SM 40:0;O3

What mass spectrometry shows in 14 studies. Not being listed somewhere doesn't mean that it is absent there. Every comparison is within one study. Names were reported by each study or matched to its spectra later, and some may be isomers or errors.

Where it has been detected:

- liver (Mus musculus): 3 studies
- brain (Mus musculus): 2 studies
- basal ganglia (Mus musculus): 2 studies
- cerebellum (Mus musculus): 2 studies
- cerebral cortex (Mus musculus): 2 studies
- hippocampus (Mus musculus): 2 studies
- hypothalamus (Mus musculus): 2 studies
- medulla (Mus musculus): 2 studies
- midbrain (Mus musculus): 2 studies
- olfactory bulb (Mus musculus): 2 studies
- pons (Mus musculus): 2 studies
- thalamus (Mus musculus): 2 studies
- skeletal muscle (Danio rerio): 1 study
- whole body (Haemonchus contortus): 1 study
- superior frontal grey matter (Homo sapiens): 1 study
- superior frontal white matter (Homo sapiens): 1 study
- superior parietal grey matter (Homo sapiens): 1 study
- superior parietal white matter (Homo sapiens): 1 study
- MIA PaCa-2 cells (Homo sapiens): 1 study
- eye (Mus musculus): 1 study
- kidney (Mus musculus): 1 study
- small intestine (Mus musculus): 1 study
- heart (Mus musculus): 1 study
- blood plasma (Mus musculus): 1 study
- blood serum (Rattus norvegicus): 1 study
- blood plasma (Rattus norvegicus): 1 study
- hippocampus (Rattus norvegicus): 1 study
- heart (Rattus norvegicus): 1 study
- kidney (Rattus norvegicus): 1 study
- lung (Rattus norvegicus): 1 study
- liver (Rattus norvegicus): 1 study
- brown adipose tissue (Rattus norvegicus): 1 study
- white adipose tissue (Rattus norvegicus): 1 study

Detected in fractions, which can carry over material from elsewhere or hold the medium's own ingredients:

- skeletal muscle, mitochondria (Mus musculus): 1 study

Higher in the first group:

- heart of 75-day-old mice; high fat diet vs control diet, in CHCHD10 S55L heterozygous mice: 2.8x (n=8)
- heart of 75-day-old mice; high fat diet vs control diet, in wild-type mice: 2.4x (n=8)